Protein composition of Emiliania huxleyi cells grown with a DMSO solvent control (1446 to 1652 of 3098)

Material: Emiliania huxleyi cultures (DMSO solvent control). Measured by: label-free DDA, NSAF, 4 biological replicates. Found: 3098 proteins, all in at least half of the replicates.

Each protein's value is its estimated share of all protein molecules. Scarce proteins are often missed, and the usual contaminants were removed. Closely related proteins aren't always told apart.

Carbamoyl phosphate synthetase (CPS1) [R1EDI0]: 0.017%; RRM domain-containing protein (EMIHUDRAFT_251043) [R1FNX8]: 0.017%; Exportin 1 (EMIHUDRAFT_419721) [R1BR48]: 0.017%; Uncharacterized protein (EMIHUDRAFT_233398) [R1D395]: 0.017%; Uncharacterized protein (EMIHUDRAFT_457781) [R1EMW7]: 0.017%; Uncharacterized protein (EMIHUDRAFT_441623) [R1F3I3]: 0.017%; Uncharacterized protein (EMIHUDRAFT_210303) [R1C2J9]: 0.017%; Uncharacterized protein (EMIHUDRAFT_439762) [R1FWT0]: 0.017%; ATP-dependent Clp protease proteolytic subunit (EMIHUDRAFT_365741) [R1ESU8]: 0.017%; Chromo domain-containing protein (EMIHUDRAFT_450507) [R1CPJ7]: 0.017%; Uncharacterized protein (EMIHUDRAFT_439928) [R1DQR9]: 0.017%; Uncharacterized protein (EMIHUDRAFT_455889) [R1DDP2]: 0.017%; Uncharacterized protein (EMIHUDRAFT_240405) [R1D8K9]: 0.017%, detected in 3 of 4; Uncharacterized protein (EMIHUDRAFT_461587) [R1BY82]: 0.017%; MPN domain-containing protein (EMIHUDRAFT_73171) [R1F4L3]: 0.017%; protein-synthesizing GTPase (EMIHUDRAFT_62317) [R1CT92]: 0.017%; Uncharacterized protein (EMIHUDRAFT_456050) [R1F113]: 0.017%; Protein kinase domain-containing protein (EMIHUDRAFT_443525) [R1ESU3]: 0.017%; Leucyl-tRNA synthetase (EMIHUDRAFT_420918) [R1DKA2]: 0.017%; Uncharacterized protein (EMIHUDRAFT_196557) [R1C6V8]: 0.017%; Putative DNAJ (EMIHUDRAFT_459056) [R1C3D5]: 0.017%; P-type Ca(2+) transporter (ATPCa) [R1F612]: 0.017%; Proteasome subunit beta (EMIHUDRAFT_218298) [R1BDC0]: 0.017%; W2 domain-containing protein (EMIHUDRAFT_469449) [R1CM66]: 0.017%; DP-N-acetylglucosamine pyrophosphorylase (EMIHUDRAFT_427850) [R1DEG8]: 0.017%; Uncharacterized protein (EMIHUDRAFT_106258) [R1D0T2]: 0.017%; Tyrosine specific protein phosphatases domain-containing protein (EMIHUDRAFT_357142) [R1DE78]: 0.017%.
Nucleotidyl transferase domain-containing protein (EMIHUDRAFT_244338) [R1E8E6]: 0.017%; WW domain-containing protein (EMIHUDRAFT_438638) [R1CXE3]: 0.017%; Uncharacterized protein (EMIHUDRAFT_226579) [R1FBA2]: 0.017%, detected in 3 of 4; Secretory protein 13 (SEC13) [R1E509]: 0.017%; Pre-mRNA-splicing factor ISY1 (EMIHUDRAFT_46228) [R1DQF7]: 0.017%; Uncharacterized protein (EMIHUDRAFT_443857) [R1DS54]: 0.017%; Uncharacterized protein (EMIHUDRAFT_95285) [R1FSP1]: 0.016%; Elongation factor P (EMIHUDRAFT_453650) [R1B8P0]: 0.016%; NADH-ubiquinone oxidoreductase 21kDa subunit N-terminal domain-containing protein (EMIHUDRAFT_207496) [R1CD74]: 0.016%; Uncharacterized protein (EMIHUDRAFT_444854) [R1CAJ9]: 0.016%; Uncharacterized protein (A0A0D3J4X9): 0.016%, detected in 3 of 4; Pyruvate phosphate dikinase AMP/ATP-binding domain-containing protein (EMIHUDRAFT_466716) [R1DUY5]: 0.016%; Light harvesting protein (Lhcf54) [R1DWM4]: 0.016%, detected in 3 of 4; Uncharacterized protein (EMIHUDRAFT_211619) [R1BYU8]: 0.016%; Glutathione S-transferase (EMIHUDRAFT_437897) [R1DNB7]: 0.016%; AAA+ ATPase domain-containing protein (EMIHUDRAFT_442264) [R1D7M8]: 0.016%; Uncharacterized protein (EMIHUDRAFT_255130) [R1EN84]: 0.016%; Vps45, SM superfamily protein (Vps45) [R1FXG8]: 0.016%; Uncharacterized protein (EMIHUDRAFT_245334) [R1DNQ6]: 0.016%; Sugar phosphate transporter domain-containing protein (EMIHUDRAFT_416626) [R1EVH3]: 0.016%; RNA helicase (EMIHUDRAFT_422288) [R1D932]: 0.016%; NAD(P)-binding domain-containing protein (EMIHUDRAFT_453729) [R1CRS8]: 0.016%; Putative ABC transporter (EMIHUDRAFT_438642) [R1BBE1]: 0.016%; ATP synthase F1 complex delta/epsilon subunit N-terminal domain-containing protein (EMIHUDRAFT_77818) [R1DTA1]: 0.016%; Uncharacterized protein (EMIHUDRAFT_441330) [R1DGL9]: 0.016%; Argininosuccinate lyase (ASL1) [R1D6J9]: 0.016%; Eukaryotic translation initiation factor 6 (EIF6) [R1D109]: 0.016%, detected in 3 of 4.
Uncharacterized protein (EMIHUDRAFT_449516) [R1FFP7]: 0.016%; Transmembrane 9 superfamily member (EMIHUDRAFT_416312) [R1DZH3]: 0.016%; STI1 domain-containing protein (EMIHUDRAFT_470443) [R1E5N2]: 0.016%; Amine oxidase (EMIHUDRAFT_74977) [R1EKG3]: 0.016%; G10 protein (EMIHUDRAFT_436284) [R1EA54]: 0.016%; Lipoprotein (EMIHUDRAFT_453564) [R1DAT7]: 0.016%; Uncharacterized protein (EMIHUDRAFT_436025) [R1EGW9]: 0.016%; Serine/threonine protein phosphatase 2A regulatory subunit (EMIHUDRAFT_434541) [R1D433]: 0.016%; PDZ domain-containing protein (EMIHUDRAFT_108485) [R1DYS2]: 0.016%; PCI domain-containing protein (EMIHUDRAFT_439065) [R1CRY8]: 0.016%; AB hydrolase-1 domain-containing protein (EMIHUDRAFT_434393) [R1FCX7]: 0.016%; Uncharacterized protein (EMIHUDRAFT_446199) [R1BLG2]: 0.016%; DNA-(apurinic or apyrimidinic site) lyase (EMIHUDRAFT_216212) [R1D688]: 0.016%; Superoxide dismutase (EMIHUDRAFT_445015) [R1C8U1]: 0.016%; ENTH domain-containing protein (EMIHUDRAFT_209558) [R1C9E1]: 0.016%; PDZ domain-containing protein (EMIHUDRAFT_101777) [R1EBN8]: 0.016%, detected in 3 of 4; Uncharacterized protein (EMIHUDRAFT_460033) [R1DA92]: 0.016%; Uncharacterized protein (EMIHUDRAFT_119006) [R1C1W0]: 0.016%; UDP-glucose 6-dehydrogenase (EMIHUDRAFT_444126) [R1EKB9]: 0.016%; 4a-hydroxytetrahydrobiopterin dehydratase (EMIHUDRAFT_59448) [R1DEP6]: 0.016%; EIF3F/CSN6-like C-terminal domain-containing protein (EMIHUDRAFT_241024) [R1CFR5]: 0.016%, detected in 3 of 4; sphingolipid C(9)-methyltransferase (EMIHUDRAFT_365614) [R1D4J5]: 0.016%; Proteasome subunit alpha type (EMIHUDRAFT_55830) [R1CHT1]: 0.016%; Arginine biosynthesis bifunctional protein ArgJ, mitochondrial (EMIHUDRAFT_231986) [R1D7L7]: 0.016%; Peptide-methionine (S)-S-oxide reductase (EMIHUDRAFT_119154) [R1C1V9]: 0.016%; Uncharacterized protein (EMIHUDRAFT_106658) [R1BBC9]: 0.016%; Light harvesting protein (Lhcf53) [R1F997]: 0.016%.
Uncharacterized protein (EMIHUDRAFT_449600) [R1D7D8]: 0.016%; MPN domain-containing protein (EMIHUDRAFT_450596) [R1EDC7]: 0.016%; RRM domain-containing protein (EMIHUDRAFT_414694) [R1D455]: 0.016%; MPN domain-containing protein (EMIHUDRAFT_70490) [R1C507]: 0.016%; SUI1 domain-containing protein (EMIHUDRAFT_450441) [R1CQ60]: 0.016%; Hsp70-interacting protein N-terminal domain-containing protein (EMIHUDRAFT_447541) [R1G853]: 0.016%; DUF1279 domain-containing protein (EMIHUDRAFT_461524) [R1BXT4]: 0.016%; Rieske domain-containing protein (EMIHUDRAFT_437979) [R1D642]: 0.016%; Chlorophyll synthase (EMIHUDRAFT_421924) [R1E674]: 0.016%; Uncharacterized protein (EMIHUDRAFT_457509) [R1ERK7]: 0.016%; Translation initiation factor IF-2 (EIF2) [R1D2Z9]: 0.016%; Uncharacterized protein (EMIHUDRAFT_254760) [R1ECS5]: 0.016%; SRP receptor, beta subunit (SRPRB) [R1CYZ2]: 0.016%; Hydroxyisourate hydrolase (EMIHUDRAFT_453369) [R1CX81]: 0.016%; Uncharacterized protein (EMIHUDRAFT_456273) [R1D9F1]: 0.016%; Sulfotransferase domain-containing protein (EMIHUDRAFT_222186) [R1E0C0]: 0.016%; PCI domain-containing protein (EMIHUDRAFT_442322) [R1D660]: 0.016%; glutathione transferase (EMIHUDRAFT_442908) [R1D0B5]: 0.016%; Tryptophan synthase beta chain-like PALP domain-containing protein (EMIHUDRAFT_459442) [R1DRB5]: 0.016%; Plastid lipid-associated protein/fibrillin conserved domain-containing protein (EMIHUDRAFT_221637) [R1CZ80]: 0.016%; Uncharacterized protein (EMIHUDRAFT_464382) [R1C0E9]: 0.016%; Uncharacterized protein (EMIHUDRAFT_199468) [R1E3I1]: 0.015%; Uncharacterized protein (A0A0D3JEJ9): 0.015%, detected in 3 of 4; Uncharacterized protein (EMIHUDRAFT_470492) [R1DYN5]: 0.015%; PCI domain-containing protein (EMIHUDRAFT_463036) [R1D2V9]: 0.015%; Ig-like domain-containing protein (EMIHUDRAFT_121122) [R1CYH4]: 0.015%; Phosphoribosylformylglycinamidine synthase (EMIHUDRAFT_470643) [R1DZT7]: 0.015%.
Uncharacterized protein (EMIHUDRAFT_251701) [R1FI10]: 0.015%; TauD/TfdA-like domain-containing protein (EMIHUDRAFT_79115) [R1ES77]: 0.015%, detected in 3 of 4; UBC core domain-containing protein (EMIHUDRAFT_471004) [R1BKD3]: 0.015%; Uncharacterized protein (EMIHUDRAFT_440223) [R1FQR8]: 0.015%; isoleucine--tRNA ligase (EMIHUDRAFT_427789) [R1DS29]: 0.015%; Uncharacterized protein (EMIHUDRAFT_247904) [R1DS02]: 0.015%; SKI-interacting protein SKIP SNW domain-containing protein (EMIHUDRAFT_443181) [R1EWT2]: 0.015%; proline--tRNA ligase (EMIHUDRAFT_450395) [R1EY50]: 0.015%; Uncharacterized protein (EMIHUDRAFT_441325) [R1DF56]: 0.015%; Uncharacterized protein (EMIHUDRAFT_211530) [R1DX89]: 0.015%; Uncharacterized protein (EMIHUDRAFT_246159) [R1BY14]: 0.015%, detected in 3 of 4; Bicarbonate transporter-like transmembrane domain-containing protein (EMIHUDRAFT_120259) [R1DLI8]: 0.015%; K Homology domain-containing protein (EMIHUDRAFT_434384) [R1D818]: 0.015%; Histone deacetylase RpdA/Rpd3 (EMIHUDRAFT_350223) [R1DV38]: 0.015%; Aminopeptidase (EMIHUDRAFT_235083) [R1CZG9]: 0.015%; Elongin-C (EMIHUDRAFT_425739) [R1E250]: 0.015%, detected in 3 of 4; Iron-sulfur cluster assembly enzyme (EMIHUDRAFT_350992) [R1B6K0]: 0.015%; Ubiquitin-like domain-containing protein (EMIHUDRAFT_454555) [R1FKR7]: 0.015%, detected in 3 of 4; (S)-ureidoglycine aminohydrolase cupin domain-containing protein (EMIHUDRAFT_204045) [R1ERZ3]: 0.015%; Uncharacterized protein (EMIHUDRAFT_255022) [R1EJV3]: 0.015%; Protein TEX261 (EMIHUDRAFT_351411) [R1DL60]: 0.015%; SMB domain-containing protein (EMIHUDRAFT_461035) [R1E3D7]: 0.015%; Tetratricopeptide SHNi-TPR domain-containing protein (EMIHUDRAFT_456009) [R1DB09]: 0.015%; Uncharacterized protein (EMIHUDRAFT_248421) [R1DNT4]: 0.015%; Ubiquitin-like domain-containing protein (EMIHUDRAFT_248024) [R1DK75]: 0.015%, detected in 3 of 4; Putative glutaredoxin (EMIHUDRAFT_372717) [R1B232]: 0.015%, detected in 3 of 4; Eukaryotic translation initiation factor 3 subunit C N-terminal domain-containing protein (EMIHUDRAFT_465598) [R1D1A7]: 0.015%.
NADH dehydrogenase [ubiquinone] iron-sulfur protein 5 (EMIHUDRAFT_450743) [R1E660]: 0.015%; Uncharacterized protein (EMIHUDRAFT_470318) [R1E2E7]: 0.015%, detected in 3 of 4; Cwf18 pre-mRNA splicing factor (EMIHUDRAFT_115649) [R1EPZ8]: 0.015%; NADP-dependent oxidoreductase domain-containing protein (EMIHUDRAFT_55553) [R1FPQ2]: 0.015%; PCI domain-containing protein (EMIHUDRAFT_462652) [R1DCQ9]: 0.015%; RRM domain-containing protein (EMIHUDRAFT_450630) [R1CN27]: 0.015%; Peptidyl-prolyl cis-trans isomerase (EMIHUDRAFT_215851) [R1DHC7]: 0.015%, detected in 3 of 4; 3-hydroxy-3-methylglutaryl coenzyme A reductase (HMGR3) [R1EEV8]: 0.015%; Cysteinyl-tRNA ligase anticodon binding domain-containing protein (EMIHUDRAFT_464758) [R1BSX7]: 0.015%; Cytochrome P450 (EMIHUDRAFT_471046) [R1DDI3]: 0.015%; Cytochrome P450 (EMIHUDRAFT_463287) [R1F203]: 0.015%; Glutaredoxin domain-containing protein (EMIHUDRAFT_455950) [R1DBG0]: 0.015%; Ubiquinol-cytochrome C reductase hinge domain-containing protein (EMIHUDRAFT_94940) [R1G799]: 0.015%; Protochlorophyllide reductase (EMIHUDRAFT_63485) [R1F9J7]: 0.015%; 3'-5' exonuclease (EMIHUDRAFT_105320) [R1DHH1]: 0.015%; Thioredoxin domain-containing protein (EMIHUDRAFT_119128) [R1DZB4]: 0.015%; monogalactosyldiacylglycerol synthase (EMIHUDRAFT_470522) [R1DXY0]: 0.015%; Prolyl endopeptidase (EMIHUDRAFT_453180) [R1C8J0]: 0.015%; Uncharacterized protein (EMIHUDRAFT_253626) [R1D720]: 0.015%, detected in 3 of 4; Redoxin domain-containing protein (EMIHUDRAFT_243373) [R1EDT9]: 0.015%; Nucleolar protein 56 (EMIHUDRAFT_434886) [R1CXI3]: 0.015%; Methyltransferase type 11 domain-containing protein (EMIHUDRAFT_442892) [R1D1D7]: 0.015%; Glutathione peroxidase (GPX4) [R1DLI3]: 0.015%; Glutathione S-transferase P (EMIHUDRAFT_455513) [R1F729]: 0.015%; Thioredoxin domain-containing protein (EMIHUDRAFT_201331) [R1FID8]: 0.015%; UBC core domain-containing protein (EMIHUDRAFT_464866) [R1BQR5]: 0.015%; Uncharacterized protein (EMIHUDRAFT_125466) [R1CYK8]: 0.015%.
CRAL-TRIO domain-containing protein (EMIHUDRAFT_364343) [R1DCS8]: 0.015%, detected in 3 of 4; U6 snRNA-associated Sm-like protein LSm4 (EMIHUDRAFT_59117) [R1D0J8]: 0.015%; Uncharacterized protein (EMIHUDRAFT_449470) [R1DAY5]: 0.015%; MSP domain-containing protein (EMIHUDRAFT_115704) [R1CQT6]: 0.015%; Rubredoxin-like domain-containing protein (EMIHUDRAFT_219448) [R1BA15]: 0.015%, detected in 3 of 4; Exportin-1 C-terminal domain-containing protein (EMIHUDRAFT_464769) [R1BT21]: 0.015%; Methyltransferase FkbM domain-containing protein (EMIHUDRAFT_212973) [R1DQX4]: 0.014%; Uncharacterized protein (EMIHUDRAFT_432277) [R1DUE7]: 0.014%; Uncharacterized protein (EMIHUDRAFT_442978) [R1CX48]: 0.014%; Tudor domain-containing protein (EMIHUDRAFT_232097) [R1F7I4]: 0.014%; Anaphase-promoting complex subunit 4 WD40 domain-containing protein (EMIHUDRAFT_452662) [R1BLI6]: 0.014%; Glycoside hydrolase family 2 catalytic domain-containing protein (EMIHUDRAFT_466725) [R1FTN0]: 0.014%; Uncharacterized protein (EMIHUDRAFT_363397) [R1DGJ0]: 0.014%, detected in 3 of 4; Acetylornithine aminotransferase (EMIHUDRAFT_198604) [R1DEN0]: 0.014%; Uncharacterized protein (EMIHUDRAFT_447343) [R1CUP5]: 0.014%, detected in 2 of 4; Protein kinase domain-containing protein (EMIHUDRAFT_435850) [R1EI24]: 0.014%; Light harvesting protein (Lhcf74) [R1CL78]: 0.014%; Uncharacterized protein (EMIHUDRAFT_442270) [R1DC28]: 0.014%; 2-oxoglutarate dehydrogenase, mitochondrial (A0A0D3I031): 0.014%; Uncharacterized protein (EMIHUDRAFT_420645) [R1BBZ4]: 0.014%, detected in 3 of 4; Oligopeptidase A (EMIHUDRAFT_451158) [R1CA74]: 0.014%; Serine/threonine-protein phosphatase (EMIHUDRAFT_351312) [R1G017]: 0.014%; Protein kinase domain-containing protein (EMIHUDRAFT_234416) [R1F133]: 0.014%; RNA helicase (EMIHUDRAFT_443976) [R1CMF8]: 0.014%; H+-translocating pyrophosphatase (EMIHUDRAFT_75032) [R1EDT6]: 0.014%; Prenyl transferase (EMIHUDRAFT_440522) [R1DNC7]: 0.014%, detected in 3 of 4; RRM domain-containing protein (EMIHUDRAFT_238582) [R1CN12]: 0.014%.
WHEP-TRS domain-containing protein (EMIHUDRAFT_456477) [R1FBQ4]: 0.014%; V-type proton ATPase proteolipid subunit (ATPVC1) [R1CC81]: 0.014%; 2-isopropylmalate synthase (EMIHUDRAFT_429366) [R1DEW8]: 0.014%; Pentapeptide repeat-containing protein (EMIHUDRAFT_194264) [R1G137]: 0.014%; Uncharacterized protein (EMIHUDRAFT_353222) [R1D2H5]: 0.014%, detected in 3 of 4; U-box domain-containing protein (EMIHUDRAFT_467559) [R1DHW0]: 0.014%, detected in 3 of 4; NADH-cytochrome b5 reductase (EMIHUDRAFT_373005) [R1FZ96]: 0.014%; SUF system FeS cluster assembly SufBD core domain-containing protein (EMIHUDRAFT_454654) [R1DTP5]: 0.014%; Transcription elongation factor 1 homolog (EMIHUDRAFT_213764) [R1EG34]: 0.014%, detected in 3 of 4; S-formylglutathione hydrolase (EMIHUDRAFT_436182) [R1DWG1]: 0.014%; NmrA-like domain-containing protein (EMIHUDRAFT_446042) [R1BNY7]: 0.014%; Macro domain-containing protein (EMIHUDRAFT_453465) [R1CVJ0]: 0.014%; Putative riboflavin kinase (EMIHUDRAFT_214135) [R1ER53]: 0.014%, detected in 3 of 4; DUF1517 domain-containing protein (EMIHUDRAFT_459558) [R1BUD9]: 0.014%; Alpha-L-arabinofuranosidase B catalytic domain-containing protein (EMIHUDRAFT_458871) [R1C8U3]: 0.014%; Alcohol dehydrogenase-like N-terminal domain-containing protein (EMIHUDRAFT_223221) [R1DX73]: 0.014%; NADH-ubiquinone oxidoreductase flavo protein (EMIHUDRAFT_122003) [R1DY56]: 0.014%; Uncharacterized protein (EMIHUDRAFT_439197) [R1B5N2]: 0.014%.